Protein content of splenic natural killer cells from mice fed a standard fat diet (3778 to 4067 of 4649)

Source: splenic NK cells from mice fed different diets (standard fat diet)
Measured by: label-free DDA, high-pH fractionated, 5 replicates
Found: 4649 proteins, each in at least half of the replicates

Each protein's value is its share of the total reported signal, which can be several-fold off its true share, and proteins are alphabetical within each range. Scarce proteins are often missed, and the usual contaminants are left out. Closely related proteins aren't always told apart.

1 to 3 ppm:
{"Symbol": "Abhd14b", "Description": "Putative protein-lysine deacylase ABHD14B"}
{"Symbol": "Abhd16a", "Description": "Phosphatidylserine lipase ABHD16A"}
{"Symbol": "Abtb3", "Description": "Ankyrin repeat- and BTB/POZ domain-containing protein 3"}
{"Symbol": "Acsf3", "Description": "Malonate--CoA ligase ACSF3, mitochondrial"}
{"Symbol": "Acsl1", "Description": "Long-chain-fatty-acid--CoA ligase 1"}
{"Symbol": "Aebp2", "Description": "Zinc finger protein AEBP2"}
{"Symbol": "Akna", "Description": "Microtubule organization protein AKNA"}
{"Symbol": "Aldh6a1", "Description": "Methylmalonate-semialdehyde/malonate-semialdehyde dehydrogenase [acylating], mitochondrial"}
{"Symbol": "Amfr", "Description": "E3 ubiquitin-protein ligase AMFR"}
{"Symbol": "Ankrd11", "Description": "Ankyrin repeat domain-containing protein 11"}
{"Symbol": "Anks1a", "Description": "Ankyrin repeat and SAM domain-containing protein 1A"}
{"Symbol": "Arap2", "Description": "Arf-GAP with Rho-GAP domain, ANK repeat and PH domain-containing protein 2"}
{"Symbol": "Arap3", "Description": "Arf-GAP with Rho-GAP domain, ANK repeat and PH domain-containing protein 3"}
{"Symbol": "Armh3", "Description": "Armadillo-like helical domain-containing protein 3"}
{"Symbol": "Arpp19", "Description": "cAMP-regulated phosphoprotein 19"}
{"Symbol": "Atp5pf", "Description": "ATP synthase peripheral stalk subunit F6, mitochondrial"}
{"Symbol": "Atp6v1f", "Description": "V-type proton ATPase subunit F"}
{"Symbol": "Atpaf1", "Description": "ATP synthase mitochondrial F1 complex assembly factor 1"}
{"Symbol": "Avl9", "Description": "Late secretory pathway protein AVL9 homolog"}
{"Symbol": "Bacc1", "Description": "BPTF-associated chromatin complex component 1"}
{"Symbol": "Bcas2", "Description": "Pre-mRNA-splicing factor SPF27"}
{"Symbol": "Bhlhe40/Bhlhe41", "Description": "Class E basic helix-loop-helix protein 40"}
{"Symbol": "Blm", "Description": "RecQ-like DNA helicase BLM"}
{"Symbol": "Bloc1s3", "Description": "Biogenesis of lysosome-related organelles complex 1 subunit 3"}
{"Symbol": "Borcs6", "Description": "BLOC-1-related complex subunit 6"}
{"Symbol": "Brap", "Description": "BRCA1-associated protein"}
{"Symbol": "Brpf1", "Description": "Peregrin"}
{"Symbol": "Bud13", "Description": "BUD13 homolog"}
{"Symbol": "C1galt1", "Description": "Glycoprotein-N-acetylgalactosamine 3-beta-galactosyltransferase 1"}
{"Symbol": "Cd37", "Description": "Leukocyte antigen CD37"}
{"Symbol": "Cd38", "Description": "ADP-ribosyl cyclase/cyclic ADP-ribose hydrolase 1"}
{"Symbol": "Cdca7l", "Description": "Cell division cycle-associated 7-like protein"}
{"Symbol": "Cdk19", "Description": "Cyclin-dependent kinase 19"}
{"Symbol": "Cdk2", "Description": "Cyclin-dependent kinase 2"}
{"Symbol": "Cdyl2", "Description": "Chromodomain Y-like protein 2"}
{"Symbol": "Cep250", "Description": "Centrosome-associated protein CEP250"}
{"Symbol": "Chlsn", "Description": "Cholesin"}
{"Symbol": "Chst11", "Description": "Carbohydrate sulfotransferase 11"}
{"Symbol": "Cmah", "Description": "Cytidine monophosphate-N-acetylneuraminic acid hydroxylase"}
{"Symbol": "Coasy", "Description": "Bifunctional coenzyme A synthase"}
{"Symbol": "Crat", "Description": "Carnitine O-acetyltransferase"}
{"Symbol": "Csnk1d/Csnk1e", "Description": "Casein kinase I isoform delta"}
{"Symbol": "Cst7", "Description": "Cystatin-F"}
{"Symbol": "Cstf2t", "Description": "Cleavage stimulation factor subunit 2 tau variant"}
{"Symbol": "Ctc1", "Description": "CST complex subunit CTC1"}
{"Symbol": "Ctdsp1", "Description": "Carboxy-terminal domain RNA polymerase II polypeptide A small phosphatase 1"}
{"Symbol": "Cul4a", "Description": "Cullin-4A"}
{"Symbol": "Cyb5r1", "Description": "NADH-cytochrome b5 reductase 1"}
{"Symbol": "Cyb5r4", "Description": "Cytochrome b5 reductase 4"}
{"Symbol": "Ddx51", "Description": "ATP-dependent RNA helicase DDX51"}
{"Symbol": "Degs1", "Description": "Sphingolipid delta(4)-desaturase DES1"}
{"Symbol": "Dgat1", "Description": "Diacylglycerol O-acyltransferase 1"}
{"Symbol": "Dnttip1", "Description": "Deoxynucleotidyltransferase terminal-interacting protein 1"}
{"Symbol": "Dtymk", "Description": "Thymidylate kinase"}
{"Symbol": "Dusp3", "Description": "Dual specificity protein phosphatase 3"}
{"Symbol": "Eif4enif1", "Description": "Eukaryotic translation initiation factor 4E transporter"}
{"Symbol": "Elf2", "Description": "ETS-related transcription factor Elf-2"}
{"Symbol": "Emc2", "Description": "ER membrane protein complex subunit 2"}
{"Symbol": "Epn1", "Description": "Epsin-1"}
{"Symbol": "Ero1b", "Description": "ERO1-like protein beta"}
{"Symbol": "Fam3a", "Description": "Protein FAM3A"}
{"Symbol": "Fam98a", "Description": "Protein FAM98A"}
{"Symbol": "Fbxo28", "Description": "F-box only protein 28"}
{"Symbol": "Fhl2", "Description": "Four and a half LIM domains protein 2"}
{"Symbol": "Fsaf1", "Description": "40S small subunit processome assembly factor 1"}
{"Symbol": "Galm", "Description": "Galactose mutarotase"}
{"Symbol": "Galns", "Description": "N-acetylgalactosamine-6-sulfatase"}
{"Symbol": "Gdap2", "Description": "Ganglioside-induced differentiation-associated protein 2"}
{"Symbol": "Gfod1", "Description": "Glucose-fructose oxidoreductase domain-containing protein 1"}
{"Symbol": "Ggps1", "Description": "Geranylgeranyl pyrophosphate synthase"}
{"Symbol": "Gimap5", "Description": "GTPase IMAP family member 5"}
{"Symbol": "Glmn", "Description": "Glomulin"}
{"Symbol": "Gng5", "Description": "Guanine nucleotide-binding protein G(I)/G(S)/G(O) subunit gamma-5"}
{"Symbol": "Gnpat", "Description": "Dihydroxyacetone phosphate acyltransferase"}
{"Symbol": "Golga4", "Description": "Golgin subfamily A member 4"}
{"Symbol": "Golph3l", "Description": "Golgi phosphoprotein 3-like"}
{"Symbol": "Gosr2", "Description": "Golgi SNAP receptor complex member 2"}
{"Symbol": "Gpatch1", "Description": "G patch domain-containing protein 1"}
{"Symbol": "Gpc1", "Description": "Glypican-1"}
{"Symbol": "Gpn1", "Description": "GPN-loop GTPase 1"}
{"Symbol": "Gpr107", "Description": "Protein GPR107"}
{"Symbol": "Gpsm1", "Description": "G-protein-signaling modulator 1"}
{"Symbol": "Gstk1", "Description": "Glutathione S-transferase kappa 1"}
{"Symbol": "Guf1", "Description": "Translation factor Guf1, mitochondrial"}
{"Symbol": "Hbs1l", "Description": "HBS1-like protein"}
{"Symbol": "Hdac6", "Description": "Protein deacetylase HDAC6"}
{"Symbol": "Hikeshi", "Description": "Protein Hikeshi"}
{"Symbol": "Hps6", "Description": "BLOC-2 complex member HPS6"}
{"Symbol": "Hspbp1", "Description": "Hsp70-binding protein 1"}
{"Symbol": "Igbp1", "Description": "Immunoglobulin-binding protein 1"}
{"Symbol": "Ighg2b", "Description": "Immunoglobulin heavy constant gamma 2B"}
{"Symbol": "Ikbkg", "Description": "NF-kappa-B essential modulator"}
{"Symbol": "Impact", "Description": "Protein IMPACT"}
{"Symbol": "Ino80", "Description": "Chromatin-remodeling ATPase INO80"}
{"Symbol": "Ipo13", "Description": "Importin-13"}
{"Symbol": "Ipo8", "Description": "Importin-8"}
{"Symbol": "Iqsec1", "Description": "IQ motif and SEC7 domain-containing protein 1"}
{"Symbol": "Irf2bp1", "Description": "Interferon regulatory factor 2-binding protein 1"}
{"Symbol": "Isca1", "Description": "Iron-sulfur cluster assembly 1 homolog, mitochondrial"}
{"Symbol": "Itpr1", "Description": "Inositol 1,4,5-trisphosphate-gated calcium channel ITPR1"}
{"Symbol": "Itprip", "Description": "Inositol 1,4,5-trisphosphate receptor-interacting protein"}
{"Symbol": "Jakmip1", "Description": "Janus kinase and microtubule-interacting protein 1"}
{"Symbol": "Jmjd1c", "Description": "Probable JmjC domain-containing histone demethylation protein 2C"}
{"Symbol": "Kat6a", "Description": "Histone acetyltransferase KAT6A"}
{"Symbol": "Kctd10", "Description": "BTB/POZ domain-containing adapter for CUL3-mediated RhoA degradation protein 3"}
{"Symbol": "Keap1", "Description": "Kelch-like ECH-associated protein 1"}
{"Symbol": "Kifbp", "Description": "KIF-binding protein"}
{"Symbol": "Klf13", "Description": "Krueppel-like factor 13"}
{"Symbol": "Klrb1b", "Description": "Killer cell lectin-like receptor subfamily B member 1B allele B"}
{"Symbol": "Lat2", "Description": "Linker for activation of T-cells family member 2"}
{"Symbol": "Leng8", "Description": "Leukocyte receptor cluster member 8 homolog"}
{"Symbol": "Lgals8", "Description": "Galectin-8"}
{"Symbol": "Lime1", "Description": "Lck-interacting transmembrane adapter 1"}
{"Symbol": "Lipa", "Description": "Lysosomal acid lipase/cholesteryl ester hydrolase"}
{"Symbol": "Lonp2", "Description": "Lon protease homolog 2, peroxisomal"}
{"Symbol": "Lpcat4", "Description": "Lysophospholipid acyltransferase LPCAT4"}
{"Symbol": "Maip1", "Description": "m-AAA protease-interacting protein 1, mitochondrial"}
{"Symbol": "Map2k5", "Description": "Dual specificity mitogen-activated protein kinase kinase 5"}
{"Symbol": "Map3k4", "Description": "Mitogen-activated protein kinase kinase kinase 4"}
{"Symbol": "Map4k1", "Description": "Mitogen-activated protein kinase kinase kinase kinase 1"}
{"Symbol": "Map4k2", "Description": "Mitogen-activated protein kinase kinase kinase kinase 2"}
{"Symbol": "Mapk8", "Description": "Mitogen-activated protein kinase 8"}
{"Symbol": "Mapkap1", "Description": "Target of rapamycin complex 2 subunit MAPKAP1"}
{"Symbol": "Mark3", "Description": "MAP/microtubule affinity-regulating kinase 3"}
{"Symbol": "Mast3", "Description": "Microtubule-associated serine/threonine-protein kinase 3"}
{"Symbol": "Mau2", "Description": "MAU2 chromatid cohesion factor homolog"}
{"Symbol": "Med27", "Description": "Mediator of RNA polymerase II transcription subunit 27"}
{"Symbol": "Mef2a", "Description": "Myocyte-specific enhancer factor 2A"}
{"Symbol": "Mettl1", "Description": "tRNA (guanine-N(7)-)-methyltransferase"}
{"Symbol": "Mgat1", "Description": "Alpha-1,3-mannosyl-glycoprotein 2-beta-N-acetylglucosaminyltransferase"}
{"Symbol": "Micu2", "Description": "Calcium uptake protein 2, mitochondrial"}
{"Symbol": "Mpc2", "Description": "Mitochondrial pyruvate carrier 2"}
{"Symbol": "Mphosph8", "Description": "M-phase phosphoprotein 8"}
{"Symbol": "Mrpl13", "Description": "Large ribosomal subunit protein uL13m"}
{"Symbol": "Mrpl16", "Description": "Large ribosomal subunit protein uL16m"}
{"Symbol": "Mrpl27", "Description": "Large ribosomal subunit protein bL27m"}
{"Symbol": "Mrpl39", "Description": "Large ribosomal subunit protein mL39"}
{"Symbol": "Mrpl40", "Description": "Large ribosomal subunit protein mL40"}
{"Symbol": "Mrpl9", "Description": "Large ribosomal subunit protein bL9m"}
{"Symbol": "Mrps27", "Description": "Small ribosomal subunit protein mS27"}
{"Symbol": "Mrps31", "Description": "Small ribosomal subunit protein mS31"}
{"Symbol": "Mrps5", "Description": "Small ribosomal subunit protein uS5m"}
{"Symbol": "Msantd2", "Description": "Myb/SANT-like DNA-binding domain-containing protein 2"}
{"Symbol": "Mtmr3", "Description": "Phosphatidylinositol-3,5-bisphosphate 3-phosphatase MTMR3"}
{"Symbol": "Mtx1", "Description": "Metaxin-1"}
{"Symbol": "Mvd", "Description": "Diphosphomevalonate decarboxylase"}
{"Symbol": "Naprt", "Description": "Nicotinate phosphoribosyltransferase"}
{"Symbol": "Napsa", "Description": "Napsin-A"}
{"Symbol": "Ncbp2", "Description": "Nuclear cap-binding protein subunit 2"}
{"Symbol": "Ncf4", "Description": "Neutrophil cytosol factor 4"}
{"Symbol": "Ncoa3", "Description": "Nuclear receptor coactivator 3"}
{"Symbol": "Ndufc2", "Description": "NADH dehydrogenase [ubiquinone] 1 subunit C2"}
{"Symbol": "Ndufs8", "Description": "NADH dehydrogenase [ubiquinone] iron-sulfur protein 8, mitochondrial"}
{"Symbol": "Ndufv2", "Description": "NADH dehydrogenase [ubiquinone] flavoprotein 2, mitochondrial"}
{"Symbol": "Nemp1", "Description": "Nuclear envelope integral membrane protein 1"}
{"Symbol": "Nkap", "Description": "NF-kappa-B-activating protein"}
{"Symbol": "Nle1", "Description": "Notchless protein homolog 1"}
{"Symbol": "Nmes1", "Description": "Normal mucosa of esophagus-specific gene 1 protein"}
{"Symbol": "Nxt1", "Description": "NTF2-related export protein 1"}
{"Symbol": "Odf2", "Description": "Outer dense fiber protein 2"}
{"Symbol": "Odr4", "Description": "Protein odr-4 homolog"}
{"Symbol": "Ogg1", "Description": "N-glycosylase/DNA lyase"}
{"Symbol": "Otud6b", "Description": "Deubiquitinase OTUD6B"}
{"Symbol": "Paox", "Description": "Peroxisomal N(1)-acetyl-spermine/spermidine oxidase"}
{"Symbol": "Paxip1", "Description": "PAX-interacting protein 1"}
{"Symbol": "Paxx", "Description": "Protein PAXX"}
{"Symbol": "Phc3", "Description": "Polyhomeotic-like protein 3"}
{"Symbol": "Phf1", "Description": "PHD finger protein 1"}
{"Symbol": "Phf14", "Description": "PHD finger protein 14"}
{"Symbol": "Pigx", "Description": "GPI alpha-1,4-mannosyltransferase I, stabilizing subunit"}
{"Symbol": "Plaat3", "Description": "Phospholipase A and acyltransferase 3"}
{"Symbol": "Pmvk", "Description": "Phosphomevalonate kinase"}
{"Symbol": "Polr1e", "Description": "DNA-directed RNA polymerase I subunit RPA49"}
{"Symbol": "Polr3b", "Description": "DNA-directed RNA polymerase III subunit RPC2"}
{"Symbol": "Ppp1r11", "Description": "E3 ubiquitin-protein ligase PPP1R11"}
{"Symbol": "Prdm10", "Description": "PR domain zinc finger protein 10"}
{"Symbol": "Prim1", "Description": "DNA primase small subunit"}
{"Symbol": "Prkdc", "Description": "DNA-dependent protein kinase catalytic subunit"}
{"Symbol": "Psme4", "Description": "Proteasome activator complex subunit 4"}
{"Symbol": "Ptcd3", "Description": "Small ribosomal subunit protein mS39"}
{"Symbol": "Pten", "Description": "Phosphatidylinositol 3,4,5-trisphosphate 3-phosphatase and dual-specificity protein phosphatase PTEN"}
{"Symbol": "Pus3", "Description": "tRNA pseudouridine(38/39) synthase"}
{"Symbol": "Q9CQ90", "Description": "Uncharacterized protein C9orf85 homolog"}
{"Symbol": "Qki", "Description": "KH domain-containing RNA-binding protein QKI"}
{"Symbol": "Rab27b", "Description": "Ras-related protein Rab-27B"}
{"Symbol": "Rad1", "Description": "Cell cycle checkpoint protein RAD1"}
{"Symbol": "Rai1", "Description": "Retinoic acid-induced protein 1"}
{"Symbol": "Ralgapa1", "Description": "Ral GTPase-activating protein subunit alpha-1"}
{"Symbol": "Rapgef2", "Description": "Rap guanine nucleotide exchange factor 2"}
{"Symbol": "Rbl2", "Description": "Retinoblastoma-like protein 2"}
{"Symbol": "Rbm34", "Description": "RNA-binding protein 34"}
{"Symbol": "Rbm45", "Description": "RNA-binding protein 45"}
{"Symbol": "Rc3h2", "Description": "Roquin-2"}
{"Symbol": "Reep3", "Description": "Receptor expression-enhancing protein 3"}
{"Symbol": "Retreg1", "Description": "Reticulophagy regulator 1"}
{"Symbol": "Rinl", "Description": "Ras and Rab interactor-like protein"}
{"Symbol": "Riok2", "Description": "Serine/threonine-protein kinase RIO2"}
{"Symbol": "Rmnd5a", "Description": "E3 ubiquitin-protein ligase RMND5A"}
{"Symbol": "Rnasel", "Description": "2-5A-dependent ribonuclease"}
{"Symbol": "Rnf214", "Description": "RING finger protein 214"}
{"Symbol": "Rpe", "Description": "Ribulose-phosphate 3-epimerase"}
{"Symbol": "Rpp30", "Description": "Ribonuclease P protein subunit p30"}
{"Symbol": "Rpp38", "Description": "Ribonuclease P protein subunit p38"}
{"Symbol": "RTRAF", "Description": "RNA transcription, translation and transport factor protein"}
{"Symbol": "Runx2", "Description": "Runt-related transcription factor 2"}
{"Symbol": "Rwdd4", "Description": "RWD domain-containing protein 4"}
{"Symbol": "Sar1b", "Description": "Small COPII coat GTPase SAR1B"}
{"Symbol": "Sccpdh", "Description": "Saccharopine dehydrogenase-like oxidoreductase"}
{"Symbol": "Sdf2", "Description": "Stromal cell-derived factor 2"}
{"Symbol": "Sdhc", "Description": "Succinate dehydrogenase cytochrome b560 subunit, mitochondrial"}
{"Symbol": "Setdb1", "Description": "Histone-lysine N-methyltransferase SETDB1"}
{"Symbol": "Sh3bp5l", "Description": "SH3 domain-binding protein 5-like"}
{"Symbol": "Sigirr", "Description": "Single Ig IL-1-related receptor"}
{"Symbol": "Sin3b", "Description": "Paired amphipathic helix protein Sin3b"}
{"Symbol": "Sirt1", "Description": "NAD-dependent protein deacetylase sirtuin-1"}
{"Symbol": "Sirt6", "Description": "NAD-dependent protein deacylase sirtuin-6"}
{"Symbol": "Slc12a7", "Description": "Solute carrier family 12 member 7"}
{"Symbol": "Slc25a22", "Description": "Mitochondrial glutamate carrier 1"}
{"Symbol": "Slc35a1", "Description": "CMP-sialic acid transporter"}
{"Symbol": "Slc4a2", "Description": "Anion exchange protein 2"}
{"Symbol": "Slx9", "Description": "Ribosome biogenesis protein SLX9 homolog"}
{"Symbol": "Smg7", "Description": "Nonsense-mediated mRNA decay factor SMG7"}
{"Symbol": "Smg9", "Description": "Nonsense-mediated mRNA decay factor SMG9"}
{"Symbol": "Smpd4", "Description": "Sphingomyelin phosphodiesterase 4"}
{"Symbol": "Soat1", "Description": "Sterol O-acyltransferase 1"}
{"Symbol": "Spg7", "Description": "Mitochondrial inner membrane m-AAA protease component paraplegin"}
{"Symbol": "Spin1", "Description": "Spindlin-1"}
{"Symbol": "Sqor", "Description": "Sulfide:quinone oxidoreductase, mitochondrial"}
{"Symbol": "Srpk2", "Description": "SRSF protein kinase 2"}
{"Symbol": "Ssh2", "Description": "Protein phosphatase Slingshot homolog 2"}
{"Symbol": "Stam", "Description": "Signal transducing adapter molecule 1"}
{"Symbol": "Sts", "Description": "Steryl-sulfatase"}
{"Symbol": "Styk1", "Description": "Tyrosine-protein kinase STYK1"}
{"Symbol": "Taf11", "Description": "Transcription initiation factor TFIID subunit 11"}
{"Symbol": "Taf2", "Description": "Transcription initiation factor TFIID subunit 2"}
{"Symbol": "Taf6l", "Description": "TAF6-like RNA polymerase II p300/CBP-associated factor-associated factor 65 kDa subunit 6L"}
{"Symbol": "Taf9", "Description": "Transcription initiation factor TFIID subunit 9"}
{"Symbol": "Tbcc", "Description": "Tubulin-specific chaperone C"}
{"Symbol": "Tbp/Tbpl2", "Description": "TATA-box-binding protein"}
{"Symbol": "Tbrg1", "Description": "Transforming growth factor beta regulator 1"}
{"Symbol": "Tcf25", "Description": "Ribosome quality control complex subunit TCF25"}
{"Symbol": "Tent4b", "Description": "Terminal nucleotidyltransferase 4B"}
{"Symbol": "Terf2ip", "Description": "Telomeric repeat-binding factor 2-interacting protein 1"}
{"Symbol": "Tfb1m", "Description": "Dimethyladenosine transferase 1, mitochondrial"}
{"Symbol": "Tfdp1", "Description": "Transcription factor Dp-1"}
{"Symbol": "Tmed8", "Description": "Protein TMED8"}
{"Symbol": "Tmem168", "Description": "Transmembrane protein 168"}
{"Symbol": "Tmem201", "Description": "Transmembrane protein 201"}
{"Symbol": "Tmem256", "Description": "Transmembrane protein 256"}
{"Symbol": "Tmem63a", "Description": "Mechanosensitive cation channel TMEM63A"}
{"Symbol": "Tmem87a", "Description": "Transmembrane protein 87A"}
{"Symbol": "Tollip", "Description": "Toll-interacting protein"}
{"Symbol": "Tomm22", "Description": "Mitochondrial import receptor subunit TOM22 homolog"}
{"Symbol": "Tor1b", "Description": "Torsin-1B"}
{"Symbol": "Tpd52", "Description": "Tumor protein D52"}
{"Symbol": "Tpk1", "Description": "Thiamine pyrophosphokinase 1"}
{"Symbol": "Trappc13", "Description": "Trafficking protein particle complex subunit 13"}
{"Symbol": "Trim14", "Description": "Tripartite motif-containing protein 14"}
{"Symbol": "Trim24", "Description": "Transcription intermediary factor 1-alpha"}
{"Symbol": "Trip10", "Description": "Cdc42-interacting protein 4"}
{"Symbol": "Trmt11", "Description": "tRNA (guanine(10)-N(2))-methyltransferase TRMT11"}
{"Symbol": "Tsr2", "Description": "Pre-rRNA-processing protein TSR2 homolog"}
{"Symbol": "Ttc7a", "Description": "Tetratricopeptide repeat protein 7A"}
{"Symbol": "Ttf1", "Description": "Transcription termination factor 1"}
{"Symbol": "Tubgcp6", "Description": "Gamma-tubulin complex component 6"}
{"Symbol": "Tyw1", "Description": "S-adenosyl-L-methionine-dependent tRNA 4-demethylwyosine synthase TYW1"}
{"Symbol": "Ube2o", "Description": "(E3-independent) E2 ubiquitin-conjugating enzyme UBE2O"}
{"Symbol": "Ube2r2", "Description": "Ubiquitin-conjugating enzyme E2 R2"}
{"Symbol": "Ufsp2", "Description": "Ufm1-specific protease 2"}
{"Symbol": "Unk", "Description": "RING finger protein unkempt homolog"}
{"Symbol": "Upp1", "Description": "Uridine phosphorylase 1"}
{"Symbol": "Uqcr10", "Description": "Cytochrome b-c1 complex subunit 9"}
{"Symbol": "Urgcp", "Description": "Up-regulator of cell proliferation"}
{"Symbol": "Usb1", "Description": "U6 snRNA phosphodiesterase 1"}
{"Symbol": "Vps33a", "Description": "Vacuolar protein sorting-associated protein 33A"}
{"Symbol": "Vps41", "Description": "Vacuolar protein sorting-associated protein 41 homolog"}
{"Symbol": "Washc4", "Description": "WASH complex subunit 4"}
{"Symbol": "Washc5", "Description": "WASH complex subunit 5"}
{"Symbol": "Wdhd1", "Description": "WD repeat and HMG-box DNA-binding protein 1"}
{"Symbol": "Wrnip1", "Description": "ATPase WRNIP1"}
{"Symbol": "Yipf3", "Description": "Protein YIPF3"}
{"Symbol": "Yipf6", "Description": "Protein YIPF6"}
{"Symbol": "Zcchc10", "Description": "Zinc finger CCHC domain-containing protein 10"}
{"Symbol": "Zfand1", "Description": "AN1-type zinc finger protein 1"}
{"Symbol": "Zfp36l1", "Description": "mRNA decay activator protein ZFP36L1"}
{"Symbol": "Zfp91", "Description": "E3 ubiquitin-protein ligase ZFP91"}
{"Symbol": "Zmynd11", "Description": "Zinc finger MYND domain-containing protein 11"}
{"Symbol": "Znf281", "Description": "Zinc finger protein 281"}
{"Symbol": "Znf865", "Description": "Zinc finger protein 865"}
{"Symbol": "Zw10", "Description": "Centromere/kinetochore protein zw10 homolog"}